== Rattus norvegicus Lepre1 – leucine proline-enriched proteoglycan (leprecan) 1 [ENSRNOP00000010395] ==

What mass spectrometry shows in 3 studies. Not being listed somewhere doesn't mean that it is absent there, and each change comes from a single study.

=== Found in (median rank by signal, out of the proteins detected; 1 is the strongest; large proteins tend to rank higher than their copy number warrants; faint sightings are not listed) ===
* left atrium: no. 3300 of 5600 (1 study)
* right atrium: no. 3800 of 5700 (1 study)
* right ventricle: no. 3700 of 5300 (1 study)
* neurointermediate lobe of pituitary: no. 5400 of 7800 (1 study)

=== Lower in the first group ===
* thapsigargin 200 nM (24 h) vs untreated — rat INS-1E insulinoma cells — 1.4× (n=2)